Sus scrofa PFKP, ATP-dependent 6-phosphofructokinase

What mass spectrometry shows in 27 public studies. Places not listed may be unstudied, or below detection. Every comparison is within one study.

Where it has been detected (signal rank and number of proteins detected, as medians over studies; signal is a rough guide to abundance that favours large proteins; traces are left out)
  breast; rank 140 of 2200 (1 study)
  jejunum; rank 150 of 1300 (1 study)
  caudate nucleus; rank 320 of 5100 (1 study)
  jejunum; rank 280 of 3500 (1 study)
  jejunum (Sus scrofa domesticus with Porcine epidemic diarrhea virus); rank 200 of 1300 (1 study)
  proximal colon; rank 360 of 3500 (1 study)
  cerebral cortex; rank 410 of 4600 (1 study)
  ileum; rank 370 of 3300 (1 study)
  cecum; rank 390 of 3500 (1 study)
  pancreatic ductal organoids; rank 610 of 8300 (1 study)
  duodenum; rank 460 of 3500 (1 study)
  lung lower lobe; rank 450 of 3200 (1 study)
  lung upper lobe; rank 470 of 2900 (1 study)
  distal colon; rank 500 of 3200 (1 study)
  lung; rank 470 of 2800 (2 studies)
  articular cartilage; rank 230 of 520 (1 study)
  anterior pituitary cells; rank 820 of 6400 (1 study)
  stomach pylorus; rank 640 of 3000 (1 study)
  endometrium; rank 850 of 5100 (1 study)
  stomach fundus; rank 680 of 2400 (1 study)
  left atrium; rank 1100 of 5200 (1 study)
  lung; rank 1000 of 4200 (2 studies, 980 to 1100)
  kidney; rank 940 of 3300 (1 study)
  right atrium; rank 1200 of 5200 (1 study)
  peripheral blood mononuclear cells; rank 1100 of 2800 (1 study)
  left ventricle; rank 1500 of 5000 (1 study)
  airway leukocytes; rank 1100 of 2400 (1 study)
  IPEC-J2 cells (Sus scrofa with Salmonella enterica); rank 1100 of 2100 (1 study)
  right ventricle; rank 1700 of 5000 (1 study)
  heart left ventricle; rank 1500 of 3500 (1 study)
  heart; rank 1300 of 2400 (1 study)
  granulosa cells; rank 1800 of 3700 (2 studies, 1100 to 2500)
  longissimus dorsi muscle; rank 2200 of 5100 (1 study)
  pancreas; rank 3300 of 6500 (2 studies, 2900 to 3700)
  liver; rank 3800 of 5600 (1 study)

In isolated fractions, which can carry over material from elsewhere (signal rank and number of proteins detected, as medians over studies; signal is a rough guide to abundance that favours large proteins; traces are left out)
  breast, decellularized extracellular matrix; rank 30 of 1300 (1 study)
  gastric parietal cells, tubulovesicles; rank 310 of 2400 (1 study)
  gastric parietal cells, stimulation-associated vesicles; rank 400 of 2400 (1 study)

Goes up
  skeletal muscle (tibialis cranialis) of 3.5-month-old pigs; Duchenne muscular dystrophy model (DMD exon 52 deletion) vs wild type: 1.9-fold (n=3)